== Polr2g, DNA-directed RNA polymerase II subunit RPB7, Mus musculus ==

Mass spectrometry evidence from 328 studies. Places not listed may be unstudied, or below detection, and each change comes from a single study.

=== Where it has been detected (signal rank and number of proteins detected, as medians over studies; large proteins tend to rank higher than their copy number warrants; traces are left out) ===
- MII oocytes — rank 390 of 5200 (3 studies, 390 to 1100)
- metaphase II oocytes — rank 240 of 1600 (1 study)
- 2-cell embryo — rank 290 of 1800 (2 studies, 250 to 340)
- oocytes and preimplantation embryos — rank 390 of 2600 (1 study)
- 1-cell embryo — rank 350 of 2000 (2 studies, 270 to 420)
- late 2-cell embryo — rank 700 of 5200 (2 studies, 310 to 1100)
- full-grown oocytes — rank 550 of 3200 (2 studies, 370 to 740)
- morula — rank 550 of 2400 (4 studies, 250 to 1200)
- late 1-cell embryo — rank 830 of 5200 (2 studies, 410 to 1200)
- germinal vesicle oocytes — rank 710 of 3800 (2 studies, 370 to 1000)
- 4-cell embryo — rank 500 of 1700 (4 studies, 240 to 1000)
- 8-cell embryo — rank 570 of 1900 (4 studies, 240 to 1100)
- oocytes — rank 600 of 2000 (5 studies, 380 to 1400)
- MIN6 cells — rank 1200 of 8300 (1 study)
- dorsal root ganglion — rank 1400 of 8800 (2 studies, 1300 to 1500)
- pluripotent stem cells — rank 1500 of 7000 (1 study)
- activated splenocytes — rank 1300 of 5000 (1 study)
- pancreatic cancer organoids — rank 1400 of 5100 (1 study)
- marginal zone B cells — rank 1400 of 4900 (1 study)
- splenic marginal zone B cells — rank 1400 of 4900 (1 study)
- spinal cord macrophages — rank 1800 of 8400 (1 study)
- blastocyst — rank 1300 of 4200 (5 studies, 540 to 2300)
- mini-oocytes — rank 1600 of 6000 (1 study)
- embryo — rank 1600 of 5400 (2 studies, 900 to 2200)
- retinal progenitor cells — rank 1600 of 4700 (1 study)
- lung adenocarcinoma cells — rank 1700 of 5500 (1 study)
- activated B cells — rank 2000 of 7800 (2 studies, 1900 to 2200)
- small cell lung cancer cells — rank 1800 of 5700 (1 study)
- hematopoietic progenitor cells — rank 1900 of 6600 (1 study)
- microglia — rank 1900 of 6300 (7 studies, 770 to 4100)
- hepatoma cells — rank 2300 of 8600 (1 study)
- CD4+ T cells — rank 2000 of 6600 (8 studies, middle half 1600 to 2400)
- embryo head — rank 2100 of 7400 (1 study)
- lens fiber cells — rank 1200 of 2300 (1 study)
- pancreatic epithelial cells — rank 1800 of 5400 (1 study)
- bone marrow inflammatory monocytes — rank 2100 of 6700 (1 study)
- neuroblastoma tumor — rank 2300 of 8200 (2 studies, 2200 to 2400)
- CD8+ T cells — rank 2100 of 6800 (10 studies, middle half 1800 to 3200)
- IMG microglial cells — rank 2300 of 7700 (2 studies, 1700 to 2900)
- T cells — rank 2000 of 6100 (3 studies, 1400 to 2600)
- blood progenitor cells — rank 2400 of 8300 (1 study)
- B cells — rank 2200 of 6800 (2 studies, 1700 to 2600)
- splenic red pulp macrophages — rank 2100 of 6400 (1 study)
- cortical cultures (Mus musculus with Human alphaherpesvirus 1) — rank 1700 of 4100 (1 study)
- peritoneal macrophages — rank 2200 of 6800 (1 study)
- kidney medullary cells — rank 1800 of 4200 (1 study)
- spleen B cells — rank 2100 of 5900 (2 studies, 1700 to 2400)
- neural stem cells — rank 2200 of 6500 (2 studies, 1800 to 2600)
- inhibitory forebrain neurons — rank 1700 of 3800 (1 study)
- cortical cultures — rank 1800 of 4200 (1 study)
- cerebral microvessels — rank 1400 of 2300 (1 study)
- AML12 cells — rank 2100 of 5600 (2 studies, 1200 to 3000)
- gastruloids — rank 2000 of 5000 (1 study)
- natural killer cells — rank 1900 of 4600 (2 studies, 1800 to 2100)
- bone marrow pro/pre-B cells — rank 1900 of 4200 (1 study)
- head — rank 2200 of 5800 (1 study)
- embryonic stem cells — rank 2100 of 5000 (21 studies, middle half 1900 to 2400)
- thymus — rank 2700 of 7800 (3 studies, 2300 to 2800)
- liver sinusoidal endothelial cells — rank 2400 of 6500 (1 study)
- primary myoblasts — rank 2100 of 5000 (2 studies, 1600 to 2700)
- heart — rank 2300 of 5900 (3 studies, 1600 to 3500)
- spleen — rank 2800 of 8100 (7 studies, 2300 to 4700)
- Hoxb8 progenitor cells — rank 2100 of 4800 (1 study)
- MutuDC cells — rank 2500 of 6400 (1 study)
- T-cell blasts — rank 2000 of 4100 (1 study)
- somites — rank 2700 of 7500 (1 study)
- spleen T cells — rank 1800 of 3300 (1 study)
- alveolar macrophages — rank 2000 of 4000 (1 study)
- CLU177 cells — rank 2100 of 4100 (1 study)
- Th2 cells — rank 2700 of 7200 (2 studies, 2300 to 3200)
- cytotoxic T cells — rank 2700 of 6600 (5 studies, 2000 to 3600)
- Hepa 1-6 cells — rank 2600 of 6100 (2 studies, 1900 to 3300)
- bone marrow — rank 2600 of 6200 (3 studies, 1000 to 4200)
- anterior presomitic mesoderm — rank 2900 of 7500 (1 study)
- lens — rank 1800 of 3100 (2 studies, 1500 to 2100)
- glomeruli — rank 3300 of 9700 (1 study)
- reticulocytes — rank 1700 of 2500 (1 study)
- Pfa1 cells — rank 2100 of 4100 (1 study)
- MEF cells — rank 2400 of 5100 (1 study)
- posterior presomitic mesoderm — rank 2900 of 7400 (1 study)
- macrophages — rank 2500 of 5500 (2 studies, 1800 to 3200)
- mIMCD-3 cells — rank 2400 of 5100 (2 studies, 2100 to 2800)
- pancreatic cancer cells — rank 2900 of 7100 (1 study)
- mesangial cells — rank 2000 of 3500 (1 study)
- immortalized bone marrow-derived macrophages — rank 2600 of 5700 (2 studies, 1800 to 3400)
- retina — rank 2700 of 6100 (5 studies, 2300 to 4700)
- glomerular endothelial cells — rank 2200 of 4000 (1 study)
- lung neutrophils — rank 2200 of 4000 (2 studies, 2000 to 2400)
- ML-1 cells — rank 2900 of 7000 (1 study)
- NIH-3T3 cells — rank 2900 of 6800 (3 studies, 2600 to 4300)
- jejunum — rank 3100 of 7600 (2 studies, 1800 to 4400)
- neocortex — rank 2600 of 5100 (1 study)
- primary neurons — rank 3400 of 9200 (1 study)
- Ba/F3 cells — rank 2500 of 4900 (3 studies, 1800 to 3200)
- naive CD8+ T cells — rank 2500 of 4700 (2 studies, 2300 to 2700)
- LLC cells — rank 2700 of 5500 (1 study)
- preosteoclasts — rank 2700 of 5600 (1 study)
- embryonic cerebral cortex — rank 2900 of 6200 (2 studies, 2700 to 3100)
- astrocytes — rank 2900 of 6200 (1 study)
- spermatogonia — rank 2900 of 5900 (2 studies, 2000 to 3800)
- gastric epithelial cells — rank 2500 of 4400 (1 study)
- lymph node T cells — rank 3100 of 7000 (1 study)
- Neuro-2a cells — rank 3200 of 7200 (2 studies, 2800 to 3600)
- kidney glomerulus — rank 3600 of 8800 (1 study)
- ovary — rank 3200 of 6900 (2 studies, 2600 to 3800)
- NCU10K cells — rank 2300 of 3600 (1 study)
- neural retina — rank 3100 of 6200 (2 studies, 2300 to 3900)
- embryonic fibroblasts — rank 3200 of 6600 (16 studies, middle half 2700 to 3700)
- BV-2 cells — rank 3100 of 6200 (3 studies, 2900 to 4100)
- fibroblasts — rank 3100 of 6400 (2 studies, 2700 to 3600)
- B16 cells — rank 2900 of 5600 (1 study)
- cardiomyocytes — rank 3000 of 5800 (2 studies, 2700 to 3300)
- C2C12 cells — rank 3100 of 6100 (2 studies, 2600 to 3500)
- skin fibroblasts — rank 2900 of 5400 (1 study)
- forebrain — rank 3500 of 7600 (1 study)
- testis — rank 3400 of 7200 (5 studies, 2700 to 4200)
- calvaria — rank 2700 of 4600 (1 study)
- colon — rank 3800 of 8800 (3 studies, 3700 to 4400)
- lung — rank 3400 of 7300 (8 studies, middle half 3300 to 3700)
- glomerulus — rank 2900 of 5100 (2 studies, 2500 to 3400)
- blood myeloid cells — rank 3200 of 6000 (1 study)
- muscle stem cells — rank 3100 of 5900 (2 studies, 2800 to 3400)
- cardiac outflow tract — rank 3200 of 6200 (1 study)
- lineage-negative bone marrow cells — rank 2600 of 4000 (1 study)
- AML cells — rank 3100 of 5600 (1 study)
- podocytes — rank 3100 of 5500 (2 studies, 2200 to 3900)
- E0771 cells — rank 3200 of 6000 (1 study)
- intestine — rank 3000 of 5300 (2 studies, 1400 to 4600)
- LM3 cells — rank 3200 of 5800 (1 study)
- preCFU-E bone marrow progenitors — rank 2800 of 4400 (1 study)
- J774A.1 cells — rank 3300 of 5900 (1 study)
- dentate gyrus granule cell layer — rank 2600 of 3700 (1 study)
- preMegE bone marrow progenitors — rank 2800 of 4200 (1 study)
- cortical neurons — rank 3300 of 6000 (3 studies, 3300 to 3500)
- bEnd.3 cells — rank 3200 of 5600 (1 study)
- small intestine — rank 3600 of 6900 (1 study)
- GT1-7 cells — rank 2800 of 4200 (1 study)
- peritoneal exudate cells — rank 3000 of 4700 (1 study)
- round spermatids — rank 3400 of 6100 (2 studies, 3300 to 3600)
- spermatocytes — rank 3700 of 7000 (1 study)
- spinal cord stem cell cultures — rank 3100 of 4900 (1 study)
- iKras PDAC cells — rank 3200 of 5100 (1 study)
- RAW264.7 cells — rank 3100 of 5100 (4 studies, 1400 to 4200)
- nucleus pulposus — rank 2900 of 4300 (1 study)
- intestinal epithelial cells — rank 3800 of 7300 (1 study)
- pancreatic islets — rank 4100 of 8400 (3 studies, 4000 to 4400)
- paw skin — rank 3800 of 6900 (2 studies, 3100 to 4500)
- bone marrow-derived macrophages — rank 3600 of 6300 (6 studies, 1300 to 4800)
- forearm bone — rank 3600 of 6400 (1 study)
- lung tumor — rank 3200 of 5000 (2 studies, 2900 to 3500)
- thoracic aorta — rank 4100 of 7900 (1 study)
- cortical GFP-negative cells — rank 3200 of 4700 (1 study)
- BMA3.1A7 cells — rank 3500 of 5500 (1 study)
- cerebellum — rank 3800 of 6600 (5 studies, 1200 to 4800)
- immortalized macrophages — rank 3300 of 4900 (1 study)
- peritoneal mast cells — rank 3200 of 4700 (1 study)
- CGR8 cells — rank 3700 of 6000 (1 study)
- kidney — rank 4200 of 7700 (6 studies, 2000 to 6800)
- subcutaneous white adipose tissue — rank 4000 of 6900 (2 studies, 3800 to 4200)
- cultured microglia — rank 4000 of 7000 (1 study)
- pelvis — rank 3800 of 6100 (1 study)
- colon epithelium (Mus musculus with Citrobacter rodentium) — rank 3900 of 6300 (1 study)
- B16-F10 cells — rank 4200 of 7400 (1 study)
- Th17 cells — rank 3800 of 6000 (1 study)
- brain — rank 4400 of 7700 (8 studies, middle half 4200 to 5600)
- stomach — rank 4500 of 8000 (2 studies, 4000 to 5000)
- pancreas — rank 4400 of 7400 (2 studies, 4000 to 4700)
- liver — rank 4300 of 7200 (16 studies, middle half 3600 to 4800)
- diaphragm — rank 4000 of 6100 (1 study)
- femur — rank 4100 of 6200 (1 study)
- colon epithelial cells — rank 4300 of 6800 (3 studies, 3000 to 4400)
- ileum — rank 4100 of 6100 (1 study)
- γδT17 cells — rank 4100 of 6100 (1 study)
- distal colon — rank 4100 of 6000 (1 study)
- hepatocytes — rank 4500 of 7100 (2 studies, 3700 to 5300)
- striatum — rank 4700 of 7700 (2 studies, 3900 to 5500)
- hippocampus — rank 4700 of 7300 (3 studies, 3800 to 5100)
- adipose tissue — rank 4400 of 6500 (1 study)
- MH22a cells — rank 4400 of 6300 (1 study)
- kidney tubules — rank 4500 of 6600 (1 study)
- cerebral cortex — rank 4700 of 7000 (3 studies, 4600 to 5400)
- hippocampal neurons — rank 5000 of 7300 (2 studies, 4600 to 5300)
- visceral adipose tissue — rank 5400 of 8700 (1 study)
- gonadal white adipocytes — rank 5100 of 7600 (1 study)
- subcutaneous adipose tissue — rank 5600 of 8700 (1 study)
- thalamus — rank 5700 of 8800 (1 study)
- brown adipose tissue — rank 5400 of 7900 (1 study)

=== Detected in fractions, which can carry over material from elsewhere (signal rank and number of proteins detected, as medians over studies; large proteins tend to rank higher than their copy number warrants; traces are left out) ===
- liver, nucleus — rank 570 of 2800 (1 study)
- embryonic stem cells, nucleus — rank 810 of 4200 (3 studies, 180 to 1200)
- brain, pericentric heterochromatin — rank 680 of 2800 (1 study)
- liver, pericentric heterochromatin — rank 590 of 2100 (1 study)
- pachytene/diplotene/diakinesis spermatocytes, chromatin — rank 580 of 2000 (1 study)
- brain, nucleus — rank 720 of 3100 (1 study)
- C2C12 cells, nucleus — rank 1300 of 5800 (1 study)
- pluripotent stem cells, chromatin — rank 1300 of 5600 (1 study)
- brain microvessels, microvascular fragments — rank 1800 of 9100 (1 study)

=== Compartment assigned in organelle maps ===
- nucleus, including nuclear pore complex — cortical neurons
- nuclear pore complex/nuclear — primary neurons
- nucleus — liver

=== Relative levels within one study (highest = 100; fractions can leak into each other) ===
- 8-cell embryo 100, 4-cell embryo 97, MII oocytes 92, late 2-cell embryo 85, down to blastocyst 41
- microglia 100, BV-2 cells 23, cultured microglia 7
- dorsal root ganglion 100, paw skin 34, dorsal spinal cord 10, sciatic nerve 7
- fractions of neural stem cells: nucleus 100, cytosol 53, whole 32
- cerebellum 100, olfactory bulb 67, hippocampus 60, septum 59, down to frontal cortex 50

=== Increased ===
- K6W-Ub transgenic vs wild type, at postnatal day 1 [whole lenses of postnatal day 1 C57BL/6J mice]: 1.4x (n=3)
- hepatocyte-specific Atg7 knockout vs control [cytoplasmic fraction of livers from 3-month-old C57BL/6 mice]: 2x
- IgE and IL-4 vs untreated [cultured primary mouse mast cells]: 1.9x (n=4)
- postnatal day 10 vs day 5 [oocytes isolated from mouse ovaries]: 2.1x (n=6)
- postnatal day 15 vs day 10 [oocytes isolated from mouse ovaries]: 4.5x (n=6)
- early pachytene vs zygotene spermatocytes [sorted male germ cells from mouse testis]: 1.5x (n=3)

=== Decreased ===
- anti-CD40 + IL-4 (40 h) vs naive [B cells purified from lymph nodes of adult C57BL/6 mice]: 1.6x (n=3)
- anti-IgM + IL-4 (40 h) vs naive [B cells purified from lymph nodes of adult C57BL/6 mice]: 1.5x (n=3)
- blastocyst vs full-grown oocyte [blastocysts from C57BL/6J female x PWK/PhJ male mice, cultured in vitro from 8-cell embryos vs full-grown oocytes of C57BL/6J female mice]: 2.5x (n=2)
- Compound 27 Elovl1 inhibitor (7 days) vs vehicle [membrane fraction of bone marrow cells from INR leukemic mice co-cultured with bone marrow endothelial cells]: 1.7x (n=3)
- day 4 neutrophils vs day 0 progenitors, control cells [neutrophils differentiated from mouse Hoxb8 cells for 4 days vs mouse Hoxb8 cell-derived progenitors, before differentiation]: 2.4x (n=3)
- LPS (12 h) vs untreated [immortalised bone marrow-derived macrophages (iBMDM) from mice, control sgRNA]: 1.7x (n=4)
- 4 weeks vs 1 week of age [kidney of C57BL/6J mice]: 1.8x (n=10)
- ethanol vs untreated, in Bbs4 knockout cells [mouse kidney medullary (KM) cells]: 2.2x (n=3)
- Slc33a1 knockout with empty vector vs Slc33a1 cDNA add-back [Slc33a1 knockout KPK mouse lung cancer cells]: 1.5x (n=3)
- 4F mini-oocytes (day 21) vs in vivo fully grown oocytes [oocyte-like cells (mini-oocytes) induced in culture from mouse embryonic stem cells vs fully grown oocytes collected from ovaries of mice]: 7.9x (n=3)
- 8F mini-oocytes (day 21) vs in vivo fully grown oocytes [oocyte-like cells (mini-oocytes) induced in culture from mouse embryonic stem cells vs fully grown oocytes collected from ovaries of mice]: 8.3x (n=3)

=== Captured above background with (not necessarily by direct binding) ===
- poly-dG pull-down vs poly-dA pull-down [biotin-poly-dG (15-mer) pull-downs from brain lysate of 16-week-old C57BL/6J mice vs biotin-poly-dA (15-mer) pull-downs from brain lysate of 16-week-old C57BL/6J mice]: quantified only in poly-dG (n=2)
- anti-RNAPII pull-down vs IgG control, DMSO-treated cells [immunoprecipitates from mouse DPY30-mAID embryonic stem cells]: 2100000x (n=3)
- anti-RNAPII pull-down vs IgG control, auxin-treated cells (8 h) [immunoprecipitates from mouse DPY30-mAID embryonic stem cells]: 1500000x (n=3)
- pSer2-RNAPII pull-down vs IgG control [anti-pSer2-RNAPII immunoprecipitates from mouse embryonic fibroblasts vs anti-IgG control immunoprecipitates from mouse embryonic fibroblasts]: quantified only in pSer2-RNAPII IP (n=3)

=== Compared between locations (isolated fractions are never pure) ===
- cerebellum vs frontal cortex [Mus musculus]: 2x higher (n=8)
- dorsal spinal cord vs dorsal root ganglia [Mus musculus]: 10x lower (n=6)
- nucleus vs whole cell input [mouse neural stem cells]: 3.2x higher (n=4)
- nucleus vs cytosol [mouse neural stem cells]: 1.8x higher (n=4)
- outer nuclear layer vs photoreceptor segments, in control mice [Mus musculus]: 15x higher (n=6)
- TIS vs parental cell lysate [Mus musculus T-cell blasts]: quantified only in CD4 T cells (n=3)
- TIS vs parental cell lysate [Mus musculus T-cell blasts]: quantified only in CD8 T cells (n=3)
- exosomes vs parental cell lysate [Mus musculus T-cell blasts]: quantified only in CD8 T cells (n=3)